CHMP2A (Charged multivesicular body protein 2A), Canis lupus

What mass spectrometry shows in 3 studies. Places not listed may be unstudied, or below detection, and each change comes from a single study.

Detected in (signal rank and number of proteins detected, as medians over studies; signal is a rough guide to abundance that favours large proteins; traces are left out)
* endothelial colony-forming cells	no. 2300 of 7200 (1 study)

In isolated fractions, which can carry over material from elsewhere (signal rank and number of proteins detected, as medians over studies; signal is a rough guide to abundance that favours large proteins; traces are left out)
* dog uterine stromal cells, extracellular vesicles	no. 190 of 2200 (1 study)
* MDCK cells, extracellular vesicles	no. 220 of 780 (1 study)